Drosophila melanogaster HL01062p (nebu)

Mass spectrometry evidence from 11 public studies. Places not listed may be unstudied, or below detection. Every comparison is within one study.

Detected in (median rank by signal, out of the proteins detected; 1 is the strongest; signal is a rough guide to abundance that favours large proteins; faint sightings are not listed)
• larva	#1300 of 5100 (2 studies, 1200 to 1300)
• prepupa	#1600 of 6900 (1 study)
• head	#1500 of 5300 (3 studies, 380 to 1900)
• female reproductive tract	#840 of 1700 (1 study)
• flight muscle	#1000 of 2200 (1 study)
• male accessory gland	#1100 of 1600 (1 study)
• testis	#3300 of 5700 (1 study)

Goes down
• dissected guts of adult male Drosophila melanogaster; P. entomophila infection (6 h) vs uninfected: 1.7x (n=5)
• dissected guts of adult male Drosophila melanogaster; P. entomophila infection (16 h) vs uninfected: 2.3x (n=5)
• dissected guts of adult female Drosophila melanogaster; P. entomophila infection (16 h) vs uninfected: 2.8x (n=5)
• wing imaginal discs of third-instar larvae of Drosophila melanogaster; RpS3 heterozygous mutant vs wild type: 3x (n=3)

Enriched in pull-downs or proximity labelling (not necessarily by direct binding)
• streptavidin pull-downs of biotinylated proteins from flies with pan-neuronal expression of TurboID-Rab2; active TurboID-Rab2 Q65L vs inactive TurboID-Rab2 S20N: quantified only in Rab2 Q65L active (n=4)